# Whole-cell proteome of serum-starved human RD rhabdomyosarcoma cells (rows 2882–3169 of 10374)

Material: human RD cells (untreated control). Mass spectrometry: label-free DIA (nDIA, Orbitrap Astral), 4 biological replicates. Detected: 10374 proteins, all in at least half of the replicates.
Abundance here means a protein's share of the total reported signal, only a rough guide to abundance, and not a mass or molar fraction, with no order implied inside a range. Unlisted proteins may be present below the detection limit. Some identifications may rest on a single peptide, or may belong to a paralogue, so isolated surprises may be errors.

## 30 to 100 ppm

| Gene | Protein id | Protein name |
| --- | --- | --- |
| AAK1 | Q2M2I8 | AP2-associated protein kinase 1 |
| AASS | Q9UDR5 | Alpha-aminoadipic semialdehyde synthase, mitochondrial |
| ABCC3 | O15438 | ATP-binding cassette sub-family C member 3 |
| ABT1 | Q9ULW3 | Activator of basal transcription 1 |
| ACADSB | P45954 | Short/branched chain specific acyl-CoA dehydrogenase, mitochondrial |
| ACTR10 | Q9NZ32 | Actin-related protein 10 |
| ACY1 | Q03154 | Aminoacylase-1 |
| ADNP | Q9H2P0 | Activity-dependent neuroprotector homeobox protein |
| AHNAK2 | Q8IVF2 | Protein AHNAK2 |
| AIFM2 | Q9BRQ8 | Ferroptosis suppressor protein 1 |
| AKT1 | P31749 | RAC-alpha serine/threonine-protein kinase |
| ALG2 | Q9H553 | Alpha-1,3/1,6-mannosyltransferase ALG2 |
| ANLN | Q9NQW6 | Anillin |
| AP1S2 | P56377 | AP-1 complex subunit sigma-2 |
| APIP | Q96GX9 | Methylthioribulose-1-phosphate dehydratase |
| ARFGEF2 | Q9Y6D5 | Brefeldin A-inhibited guanine nucleotide-exchange protein 2 |
| ARHGEF6 | Q15052 | Rho guanine nucleotide exchange factor 6 |
| ARL6IP1 | Q15041 | ADP-ribosylation factor-like protein 6-interacting protein 1 |
| ARMC10 | Q8N2F6 | Armadillo repeat-containing protein 10 |
| ASDURF | L0R819 | ASNSD1 upstream open reading frame protein |
| ATF1 | P18846 | Cyclic AMP-dependent transcription factor ATF-1 |
| ATG5 | Q9H1Y0 | Autophagy protein 5 |
| ATG7 | O95352 | Ubiquitin-like modifier-activating enzyme ATG7 |
| ATP1A3 | P13637 | Sodium/potassium-transporting ATPase subunit alpha-3 |
| ATXN2 | Q99700 | Ataxin-2 |
| BASP1 | P80723 | Brain acid soluble protein 1 |
| BCL2L1 | Q07817 | Bcl-2-like protein 1 |
| BIRC6 | Q9NR09 | Dual E2 ubiquitin-conjugating enzyme/E3 ubiquitin-protein ligase BIRC6 |
| BRAT1 | Q6PJG6 | Integrator complex assembly factor BRAT1 |
| BRD3 | Q15059 | Bromodomain-containing protein 3 |
| C8orf33 | Q9H7E9 | UPF0488 protein C8orf33 |
| CCDC51 | Q96ER9 | Mitochondrial potassium channel |
| CDC42BPB | Q9Y5S2 | Serine/threonine-protein kinase MRCK beta |
| CDH15 | P55291 | Cadherin-15 |
| CDKN2AIP | Q9NXV6 | CDKN2A-interacting protein |
| CDS2 | O95674 | Phosphatidate cytidylyltransferase 2 |
| CELF2 | O95319 | CUGBP Elav-like family member 2 |
| CHMP1A | Q9HD42 | Charged multivesicular body protein 1a |
| CHP1 | Q99653 | Calcineurin B homologous protein 1 |
| CIAO1 | O76071 | Probable cytosolic iron-sulfur protein assembly protein CIAO1 |
| CLCC1 | Q96S66 | Chloride channel CLIC-like protein 1 |
| CMBL | Q96DG6 | Carboxymethylenebutenolidase homolog |
| CMC1 | Q7Z7K0 | COX assembly mitochondrial protein homolog |
| CNOT7 | Q9UIV1 | CCR4-NOT transcription complex subunit 7 |
| COL3A1 | P02461 | Collagen alpha-1(III) chain |
| COMMD10 | Q9Y6G5 | COMM domain-containing protein 10 |
| COMMD2 | Q86X83 | COMM domain-containing protein 2 |
| COMMD4 | Q9H0A8 | COMM domain-containing protein 4 |
| COX20 | Q5RI15 | Cytochrome c oxidase assembly protein COX20, mitochondrial |
| CPT1A | P50416 | Carnitine O-palmitoyltransferase 1, liver isoform |
| CPVL | Q9H3G5 | Probable serine carboxypeptidase CPVL |
| CT45A8/CT45A9/CT45A2 | P0DMV1 | Cancer/testis antigen family 45 member A8 |
| CTR9 | Q6PD62 | RNA polymerase-associated protein CTR9 homolog |
| CUX1 | P39880 | Homeobox protein cut-like 1 |
| CWC22 | Q9HCG8 | Pre-mRNA-splicing factor CWC22 homolog |
| CYP20A1 | Q6UW02 | Cytochrome P450 20A1 |
| DBR1 | Q9UK59 | Lariat debranching enzyme |
| DCAF7 | P61962 | DDB1- and CUL4-associated factor 7 |
| DCAF8 | Q5TAQ9 | DDB1- and CUL4-associated factor 8 |
| DDX20 | Q9UHI6 | Probable ATP-dependent RNA helicase DDX20 |
| DDX31 | Q9H8H2 | ATP-dependent DNA helicase DDX31 |
| DDX51 | Q8N8A6 | ATP-dependent RNA helicase DDX51 |
| DHX16 | O60231 | Pre-mRNA-splicing factor ATP-dependent RNA helicase DHX16 |
| DHX38 | Q92620 | Pre-mRNA-splicing factor ATP-dependent RNA helicase PRP16 |
| DIDO1 | Q9BTC0 | Death-inducer obliterator 1 |
| DLG1 | Q12959 | Disks large homolog 1 |
| DNAH7 | Q8WXX0 | Dynein axonemal heavy chain 7 |
| DNASE2 | O00115 | Deoxyribonuclease-2-alpha |
| DOCK1 | Q14185 | Dedicator of cytokinesis protein 1 |
| DOCK6 | Q96HP0 | Dedicator of cytokinesis protein 6 |
| DPH5 | Q9H2P9 | Diphthine methyl ester synthase |
| EED | O75530 | Polycomb protein EED |
| ELMOD2 | Q8IZ81 | ELMO domain-containing protein 2 |
| ENDOD1 | O94919 | Endonuclease domain-containing 1 protein |
| EPN1 | Q9Y6I3 | Epsin-1 |
| EPS8 | Q12929 | Epidermal growth factor receptor kinase substrate 8 |
| ERAL1 | O75616 | GTPase Era, mitochondrial |
| ERC1 | Q8IUD2 | ELKS/Rab6-interacting/CAST family member 1 |
| ERLEC1 | Q96DZ1 | Endoplasmic reticulum lectin 1 |
| EXOC1 | Q9NV70 | Exocyst complex component 1 |
| EXOC2 | Q96KP1 | Exocyst complex component 2 |
| EXOC3 | O60645 | Exocyst complex component 3 |
| EXOC5 | O00471 | Exocyst complex component 5 |
| EXOC7 | Q9UPT5 | Exocyst complex component 7 |
| EXOSC8 | Q96B26 | Exosome complex component RRP43 |
| FAM114A2 | Q9NRY5 | Protein FAM114A2 |
| FERMT1 | Q9BQL6 | Fermitin family homolog 1 |
| FHL2 | Q14192 | Four and a half LIM domains protein 2 |
| FKBP15 | Q5T1M5 | FK506-binding protein 15 |
| FMNL2 | Q96PY5 | Formin-like protein 2 |
| FOXRED1 | Q96CU9 | FAD-dependent oxidoreductase domain-containing protein 1 |
| FSTL1 | Q12841 | Follistatin-related protein 1 |
| FTO | Q9C0B1 | Alpha-ketoglutarate-dependent dioxygenase FTO |
| FUNDC2 | Q9BWH2 | FUN14 domain-containing protein 2 |
| GDAP1 | Q8TB36 | Ganglioside-induced differentiation-associated protein 1 |
| GLA | P06280 | Alpha-galactosidase A |
| GLRX5 | Q86SX6 | Glutaredoxin-related protein 5, mitochondrial |
| GNA13 | Q14344 | Guanine nucleotide-binding protein subunit alpha-13 |
| GOLGA3 | Q08378 | Golgin subfamily A member 3 |
| GPAT4 | Q86UL3 | Glycerol-3-phosphate acyltransferase 4 |
| GPATCH4 | Q5T3I0 | G patch domain-containing protein 4 |
| GSK3A | P49840 | Glycogen synthase kinase-3 alpha |
| GSK3B | P49841 | Glycogen synthase kinase-3 beta |
| GSTM1 | P09488 | Glutathione S-transferase Mu 1 |
| GTF2F1 | P35269 | General transcription factor IIF subunit 1 |
| GTF2IRD2B | Q6EKJ0 | General transcription factor II-I repeat domain-containing protein 2B |
| GTF3C1 | Q12789 | General transcription factor 3C polypeptide 1 |
| GTF3C5 | Q9Y5Q8 | General transcription factor 3C polypeptide 5 |
| HACL1 | Q9UJ83 | 2-hydroxyacyl-CoA lyase 1 |
| HARS2 | P49590 | Histidine--tRNA ligase, mitochondrial |
| HDGFL3 | Q9Y3E1 | Hepatoma-derived growth factor-related protein 3 |
| HDHD2 | Q9H0R4 | Haloacid dehalogenase-like hydrolase domain-containing protein 2 |
| HEATR3 | Q7Z4Q2 | HEAT repeat-containing protein 3 |
| HIGD1A | Q9Y241 | HIG1 domain family member 1A, mitochondrial |
| HS1BP3 | Q53T59 | HCLS1-binding protein 3 |
| INTS13 | Q9NVM9 | Integrator complex subunit 13 |
| INTS7 | Q9NVH2 | Integrator complex subunit 7 |
| IPO8 | O15397 | Importin-8 |
| ISY1 | Q9ULR0 | Pre-mRNA-splicing factor ISY1 homolog |
| ITGA3 | P26006 | Integrin alpha-3 |
| ITGAV | P06756 | Integrin alpha-V |
| JMJD6 | Q6NYC1 | Bifunctional arginine demethylase and lysyl-hydroxylase JMJD6 |
| KDM3B | Q7LBC6 | Lysine-specific demethylase 3B |
| KIFBP | Q96EK5 | KIF-binding protein |
| LAMTOR2 | Q9Y2Q5 | Ragulator complex protein LAMTOR2 |
| LARP7 | Q4G0J3 | La-related protein 7 |
| LARS2 | Q15031 | Leucine--tRNA ligase, mitochondrial |
| LIG3 | P49916 | DNA ligase 3 |
| LMO7 | Q8WWI1 | LIM domain only protein 7 |
| LPCAT1 | Q8NF37 | Lysophosphatidylcholine acyltransferase 1 |
| LRBA | P50851 | Lipopolysaccharide-responsive and beige-like anchor protein |
| LRRC17 | Q8N6Y2 | Leucine-rich repeat-containing protein 17 |
| LRRC8A | Q8IWT6 | Volume-regulated anion channel subunit LRRC8A |
| LRRTM3 | Q86VH5 | Leucine-rich repeat transmembrane neuronal protein 3 |
| LRSAM1 | Q6UWE0 | E3 ubiquitin-protein ligase LRSAM1 |
| LSG1 | Q9H089 | Large subunit GTPase 1 homolog |
| METTL3 | Q86U44 | N(6)-adenosine-methyltransferase catalytic subunit METTL3 |
| MIA3 | Q5JRA6 | Transport and Golgi organization protein 1 homolog |
| MICOS13 | Q5XKP0 | MICOS complex subunit MIC13 |
| MORF4L2 | Q15014 | Mortality factor 4-like protein 2 |
| MRPL40 | Q9NQ50 | Large ribosomal subunit protein mL40 |
| MRPS18A | Q9NVS2 | Large ribosomal subunit protein mL66 |
| MTA1 | Q13330 | Metastasis-associated protein MTA1 |
| MTPAP | Q9NVV4 | Poly(A) RNA polymerase, mitochondrial |
| MVB12A | Q96EY5 | Multivesicular body subunit 12A |
| MYD88 | Q99836 | Myeloid differentiation primary response protein MyD88 |
| MYH3 | P11055 | Myosin-3 |
| MYO6 | Q9UM54 | Unconventional myosin-VI |
| NADK2 | Q4G0N4 | NAD kinase 2, mitochondrial |
| NCEH1 | Q6PIU2 | Neutral cholesterol ester hydrolase 1 |
| NDUFA6 | P56556 | NADH dehydrogenase [ubiquinone] 1 alpha subcomplex subunit 6 |
| NDUFAF2 | Q8N183 | NADH dehydrogenase [ubiquinone] 1 alpha subcomplex assembly factor 2 |
| NDUFAF7 | Q7L592 | Protein arginine methyltransferase NDUFAF7, mitochondrial |
| NDUFB1 | O75438 | NADH dehydrogenase [ubiquinone] 1 beta subcomplex subunit 1 |
| NDUFB2 | O95178 | NADH dehydrogenase [ubiquinone] 1 beta subcomplex subunit 2, mitochondrial |
| NDUFB8 | O95169 | NADH dehydrogenase [ubiquinone] 1 beta subcomplex subunit 8, mitochondrial |
| NDUFS6 | O75380 | NADH dehydrogenase [ubiquinone] iron-sulfur protein 6, mitochondrial |
| NECAP2 | Q9NVZ3 | Adaptin ear-binding coat-associated protein 2 |
| NEFM | P07197 | Neurofilament medium polypeptide |
| NEK7 | Q8TDX7 | Serine/threonine-protein kinase Nek7 |
| NFU1 | Q9UMS0 | NFU1 iron-sulfur cluster scaffold homolog, mitochondrial |
| NKRF | O15226 | NF-kappa-B-repressing factor |
| NMD3 | Q96D46 | 60S ribosomal export protein NMD3 |
| NOL10 | Q9BSC4 | Nucleolar protein 10 |
| NOTCH4 | Q99466 | Neurogenic locus notch homolog protein 4 |
| NPC2 | P61916 | NPC intracellular cholesterol transporter 2 |
| NT5DC1 | Q5TFE4 | 5'-nucleotidase domain-containing protein 1 |
| NUB1 | Q9Y5A7 | NEDD8 ultimate buster 1 |
| NUDT4B | A0A024RBG1 | Diphosphoinositol polyphosphate phosphohydrolase NUDT4B |
| NUMB | P49757 | Protein numb homolog |
| ORC3 | Q9UBD5 | Origin recognition complex subunit 3 |
| ORC5 | O43913 | Origin recognition complex subunit 5 |
| ORMDL1 | Q9P0S3 | ORM1-like protein 1 |
| OSBP2 | Q969R2 | Oxysterol-binding protein 2 |
| OXCT1 | P55809 | Succinyl-CoA:3-ketoacid coenzyme A transferase 1, mitochondrial |
| P3H3 | Q8IVL6 | Prolyl 3-hydroxylase 3 |
| P3H4 | Q92791 | Endoplasmic reticulum protein SC65 |
| PARD3 | Q8TEW0 | Partitioning defective 3 homolog |
| PARP14 | Q460N5 | Protein mono-ADP-ribosyltransferase PARP14 |
| PAXX | Q9BUH6 | Protein PAXX |
| PBRM1 | Q86U86 | Protein polybromo-1 |
| PCID2 | Q5JVF3 | PCI domain-containing protein 2 |
| PDLIM3 | Q53GG5 | PDZ and LIM domain protein 3 |
| PDP1 | Q9P0J1 | [Pyruvate dehydrogenase [acetyl-transferring]]-phosphatase 1, mitochondrial |
| PELO | Q9BRX2 | Protein pelota homolog |
| PEX14 | O75381 | Peroxisomal membrane protein PEX14 |
| PHF23 | Q9BUL5 | PHD finger protein 23 |
| PHIP | Q8WWQ0 | PH-interacting protein |
| PHPT1 | Q9NRX4 | 14 kDa phosphohistidine phosphatase |
| PIK3C3 | Q8NEB9 | Phosphatidylinositol 3-kinase catalytic subunit type 3 |
| PIP4K2C | Q8TBX8 | Phosphatidylinositol 5-phosphate 4-kinase type-2 gamma |
| PITHD1 | Q9GZP4 | PITH domain-containing protein 1 |
| PLAA | Q9Y263 | Phospholipase A-2-activating protein |
| POGZ | Q7Z3K3 | Pogo transposable element with ZNF domain |
| PPM1A | P35813 | Protein phosphatase 1A |
| PPM1B | O75688 | Protein phosphatase 1B |
| PRIM1 | P49642 | DNA primase small subunit |
| PRPF38A | Q8NAV1 | Pre-mRNA-splicing factor 38A |
| PYCR3 | Q53H96 | Pyrroline-5-carboxylate reductase 3 |
| QSOX2 | Q6ZRP7 | Sulfhydryl oxidase 2 |
| QTRT2 | Q9H974 | Queuine tRNA-ribosyltransferase accessory subunit 2 |
| RAB22A | Q9UL26 | Ras-related protein Rab-22A |
| RAB32 | Q13637 | Ras-related protein Rab-32 |
| RAB33B | Q9H082 | Ras-related protein Rab-33B |
| RABGEF1 | Q9UJ41 | Rab5 GDP/GTP exchange factor |
| RABIF | P47224 | Guanine nucleotide exchange factor MSS4 |
| RANBP10 | Q6VN20 | Ran-binding protein 10 |
| RASA1 | P20936 | Ras GTPase-activating protein 1 |
| RBBP9 | O75884 | Serine hydrolase RBBP9 |
| RCL1 | Q9Y2P8 | RNA 3'-terminal phosphate cyclase-like protein |
| RCOR1 | Q9UKL0 | REST corepressor 1 |
| RDH13 | Q8NBN7 | Retinol dehydrogenase 13 |
| RFC1 | P35251 | Replication factor C subunit 1 |
| RFX1 | P22670 | MHC class II regulatory factor RFX1 |
| RIGI | O95786 | Antiviral innate immune response receptor RIG-I |
| RIN1 | Q13671 | Ras and Rab interactor 1 |
| RMDN3 | Q96TC7 | Regulator of microtubule dynamics protein 3 |
| RNF114 | Q9Y508 | E3 ubiquitin-protein ligase RNF114 |
| RNF20 | Q5VTR2 | E3 ubiquitin-protein ligase BRE1A |
| RNF213 | Q63HN8 | E3 ubiquitin-protein ligase RNF213 |
| RNF40 | O75150 | E3 ubiquitin-protein ligase BRE1B |
| RPRD2 | Q5VT52 | Regulation of nuclear pre-mRNA domain-containing protein 2 |
| RPS6KB1 | P23443 | Ribosomal protein S6 kinase beta-1 |
| RPTOR | Q8N122 | Regulatory-associated protein of mTOR |
| SAAL1 | Q96ER3 | Protein SAAL1 |
| SART1 | O43290 | U4/U6.U5 tri-snRNP-associated protein 1 |
| SCLY | Q96I15 | Selenocysteine lyase |
| SDF2 | Q99470 | Stromal cell-derived factor 2 |
| SEPTIN6 | Q14141 | Septin-6 |
| SETD7 | Q8WTS6 | Histone-lysine N-methyltransferase SETD7 |
| SGSM1 | Q2NKQ1 | Small G protein signaling modulator 1 |
| SH3GLB2 | Q9NR46 | Endophilin-B2 |
| SHC3 | Q92529 | SHC-transforming protein 3 |
| SIL1 | Q9H173 | Nucleotide exchange factor SIL1 |
| SLC4A1AP | Q9BWU0 | Kanadaptin |
| SMPD4 | Q9NXE4 | Sphingomyelin phosphodiesterase 4 |
| SNX12 | Q9UMY4 | Sorting nexin-12 |
| SNX8 | Q9Y5X2 | Sorting nexin-8 |
| SORBS3 | O60504 | Vinexin |
| SPTLC1 | O15269 | Serine palmitoyltransferase 1 |
| SRA1 | Q9HD15 | Steroid receptor RNA activator 1 |
| STRN | O43815 | Striatin |
| STRN4 | Q9NRL3 | Striatin-4 |
| SUN2 | Q9UH99 | SUN domain-containing protein 2 |
| SURF2 | Q15527 | Surfeit locus protein 2 |
| SWAP70 | Q9UH65 | Switch-associated protein 70 |
| SYNE3 | Q6ZMZ3 | Nesprin-3 |
| TACO1 | Q9BSH4 | Translational activator of cytochrome c oxidase 1 |
| TAGLN | Q01995 | Transgelin |
| TAOK1 | Q7L7X3 | Serine/threonine-protein kinase TAO1 |
| TAPBP | O15533 | Tapasin |
| TFB2M | Q9H5Q4 | Dimethyladenosine transferase 2, mitochondrial |
| THOC5 | Q13769 | THO complex subunit 5 |
| TIMM23 | O14925 | Mitochondrial import inner membrane translocase subunit Tim23 |
| TMEM205 | Q6UW68 | Transmembrane protein 205 |
| TOX3 | O15405 | TOX high mobility group box family member 3 |
| TRIM33 | Q9UPN9 | E3 ubiquitin-protein ligase TRIM33 |
| TRIP6 | Q15654 | Thyroid receptor-interacting protein 6 |
| TXLNG | Q9NUQ3 | Gamma-taxilin |
| UBA5 | Q9GZZ9 | Ubiquitin-like modifier-activating enzyme 5 |
| UBE2L6 | O14933 | Ubiquitin/ISG15-conjugating enzyme E2 L6 |
| UBE4A | Q14139 | Ubiquitin conjugation factor E4 A |
| UPF2 | Q9HAU5 | Regulator of nonsense transcripts 2 |
| UQCC3 | Q6UW78 | Ubiquinol-cytochrome-c reductase complex assembly factor 3 |
| URB1 | O60287 | Nucleolar pre-ribosomal-associated protein 1 |
| URI1 | O94763 | Unconventional prefoldin RPB5 interactor 1 |
| USP47 | Q96K76 | Ubiquitin carboxyl-terminal hydrolase 47 |
| VAC14 | Q08AM6 | Protein VAC14 homolog |
| VAMP7 | P51809 | Vesicle-associated membrane protein 7 |
| VMA21 | Q3ZAQ7 | Vacuolar ATPase assembly integral membrane protein VMA21 |
| VPS16 | Q9H269 | Vacuolar protein sorting-associated protein 16 homolog |
| VPS37A | Q8NEZ2 | Vacuolar protein sorting-associated protein 37A |
| VPS45 | Q9NRW7 | Vacuolar protein sorting-associated protein 45 |
| VPS52 | Q8N1B4 | Vacuolar protein sorting-associated protein 52 homolog |
| WASHC2A | Q641Q2 | WASH complex subunit 2A |
| WDR33 | Q9C0J8 | pre-mRNA 3' end processing protein WDR33 |
| WIPF1 | O43516 | WAS/WASL-interacting protein family member 1 |
| WIZ | O95785 | Protein Wiz |
| WLS | Q5T9L3 | Protein wntless homolog |
| YIPF5 | Q969M3 | Protein YIPF5 |
| YTHDC1 | Q96MU7 | YTH domain-containing protein 1 |
| YY1 | P25490 | Transcriptional repressor protein YY1 |
| ZC3H7B | Q9UGR2 | Zinc finger CCCH domain-containing protein 7B |
| ZC3HC1 | Q86WB0 | Zinc finger C3HC-type protein 1 |
| ZCCHC8 | Q6NZY4 | Zinc finger CCHC domain-containing protein 8 |
| ZMIZ2 | Q8NF64 | Zinc finger MIZ domain-containing protein 2 |
| ZNF414 | Q96IQ9 | Zinc finger protein 414 |
| ZNF512 | Q96ME7 | Zinc finger protein 512 |